RBBP5 immunoprecipitation from human HEK293T cells compared with control IgG

The endogenous RBBP5 protein was pulled down from human HEK293T cells with a specific antibody and compared with a non-specific IgG control. RBBP5 is a core subunit, with WDR5, ASH2L and DPY30, of all COMPASS-family histone H3 lysine 4 methyltransferase complexes, including those built around SETD1A and the MLL enzymes KMT2A–D.

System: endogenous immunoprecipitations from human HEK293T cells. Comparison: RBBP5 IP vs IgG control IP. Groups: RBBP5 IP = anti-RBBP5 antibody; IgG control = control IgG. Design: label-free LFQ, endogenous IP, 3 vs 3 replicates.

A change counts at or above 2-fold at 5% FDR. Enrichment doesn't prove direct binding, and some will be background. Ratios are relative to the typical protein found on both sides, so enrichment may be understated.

Of 89 proteins tested, 46 were enriched.

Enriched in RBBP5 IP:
gene,fold,replicates agreeing
HSPA1A,9.9x,3/3
VIM,6.8x,3/3
AKR1B10,4.8x,2/2
H4C1,3.4x,3/3
HSPA8,3.4x,3/3
TUBA1B/TUBA4A,3.1x,3/3
SNRPD1,2.9x,3/3
TUBB,2.9x,3/3
H2AC14/H2AC12/H2AJ/…,2.8x,3/3
H3C15/H3-4/H3-3A/…,2.5x,3/3
SNRPB/SNRPN,2.4x,3/3
SNRPD2,2.1x,3/3

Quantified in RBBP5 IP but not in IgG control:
symbol,replicates detected
RBBP5,3/3
WDR5,3/3
ASH2L,3/3
HCFC1,3/3
KMT2D,3/3
SETD1A,3/3
KMT2A,3/3
KMT2B,3/3
CXXC1,3/3
KDM6A,3/3
DPY30,3/3
SPECC1,3/3
OGT,3/3
KMT2C,3/3
WDR82,3/3
MYH10,3/3
PAXIP1,3/3
SNRPD3,3/3
BOD1L1,3/3
HCFC2,3/3
MYL6,3/3
DCTPP1,3/3
MEN1,3/3
LSM14A,3/3
SETD1B,3/3
SRRM2,3/3
MAP1S,3/3
EIF4A1/EIF4A2,3/3
PARP1,3/3
CIRBP,3/3
CSNK2A1/CSNK2A3,3/3
RBBP4/RBBP7,3/3
KPNA2,3/3
ELOC,3/3

RBBP5 brings down several distinct COMPASS-family enzymes: SETD1A with its partner CXXC1, KMT2A and KMT2B, and KMT2D together with the demethylase KDM6A (UTX), a known subunit of the KMT2C/D complexes. HCFC1 and OGT, which associate with each other and with MLL/SET1 complexes, are also recovered. Enriched histones, tubulins, vimentin and HSP70 are frequent pull-down background and need caution.